NUCB1, Nucleobindin-1, Bos taurus [Q0P569]

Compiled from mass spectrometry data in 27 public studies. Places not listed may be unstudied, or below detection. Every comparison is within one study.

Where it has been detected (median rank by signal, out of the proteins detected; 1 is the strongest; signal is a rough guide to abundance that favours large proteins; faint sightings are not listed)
- testis | no. 60 of 4400 (1 study)
- cottage cheese (microbial community with Bos taurus) | no. 25 of 700 (1 study)
- milk (Bos mutus with Bos taurus) | no. 20 of 410 (1 study)
- long bone | no. 12 of 90 (1 study)
- sour cream (microbial community with Bos taurus) | no. 28 of 400 (1 study)
- yogurt (microbial community with Bos taurus) | no. 35 of 580 (1 study)
- milk | no. 33 of 410 (2 studies, 29 to 37)
- kefir (microbial community with Bos taurus) | no. 40 of 390 (1 study)
- anterior pituitary | no. 150 of 3800 (1 study)
- arcuate nucleus | no. 280 of 4300 (1 study)
- corpus luteum | no. 220 of 1700 (1 study)
- vitreous humor | no. 190 of 1200 (1 study)
- peripheral blood lymphocytes | no. 440 of 1900 (1 study)
- cumulus cells | no. 490 of 2100 (1 study)
- sperm | no. 500 of 1700 (1 study)
- 4-6 cell embryo | no. 550 of 1600 (1 study)
- submandibular gland | no. 810 of 3100 (1 study)
- embryo | no. 630 of 1700 (1 study)
- rumen epithelium | no. 880 of 3000 (1 study)
- 8-12 cell embryo | no. 670 of 1600 (1 study)
- MDBK cells | no. 1100 of 3100 (1 study)
- MDBK cells (Bos taurus with Caprine alphaherpesvirus 1) | no. 1100 of 3100 (1 study)
- granulosa cells | no. 1300 of 4100 (1 study)
- soft palate epithelial cells (Bos taurus with Foot-and-mouth disease virus) | no. 1000 of 2400 (1 study)
- Brie cheese (microbial community with Bos taurus) | no. 780 of 1400 (1 study)
- kidney | no. 1600 of 5200 (1 study)
- endometrial epithelial cells | no. 930 of 1700 (1 study)
- blastocyst | no. 1300 of 2200 (2 studies, 1000 to 1600)
- myoblasts | no. 2000 of 4800 (1 study)

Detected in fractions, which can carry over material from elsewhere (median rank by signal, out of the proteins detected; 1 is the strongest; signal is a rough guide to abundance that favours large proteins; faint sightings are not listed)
- bone, guanidine HCl extract | no. 24 of 620 (1 study)
- articular cartilage, culture medium | no. 24 of 470 (1 study)
- bone, hydroxylamine extract | no. 31 of 410 (1 study)
- bone, hydroxylamine extract of residue | no. 37 of 290 (1 study)
- seminal plasma, extracellular vesicles | no. 91 of 1800 (1 study)
- milk, extracellular vesicles | no. 85 of 490 (1 study)
- fetal bovine serum, small extracellular vesicles | no. 240 of 800 (1 study)
- rod outer segments, membranes | no. 800 of 2900 (1 study)

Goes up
- estrous cycle day 8-12 vs day 5-7 [corpus luteum of German Fleckvieh dairy cows]: 1.5× (n=8)

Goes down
- TNFα/IL-6/sIL-6R cytokines vs untreated [culture medium of knee articular cartilage explants from 1-2-week-old calves]: 3.2× (n=3)
- injury plus cytokines vs untreated [culture medium of knee articular cartilage explants from 1-2-week-old calves]: 1.9× (n=3)
- dexamethasone vs untreated [culture medium of knee articular cartilage explants from 1-2-week-old calves]: 4.2× (n=3)
- dexamethasone vs none, both with cytokines [culture medium of knee articular cartilage explants from 1-2-week-old calves]: 2.1× (n=3); this study has 2 more such comparisons
- blastocyst vs 8-12 cell stage [pools of 4 in vivo-developed embryos from Holstein donor cows]: 3.4× (n=4)
- heat inactivation after EV depletion vs no heat inactivation [small extracellular vesicles isolated by ultracentrifugation from foetal bovine serum]: 2.6× (n=3)
- heat inactivation after EV depletion vs heat inactivation before EV depletion [small extracellular vesicles isolated by ultracentrifugation from foetal bovine serum]: 3.5× (n=3)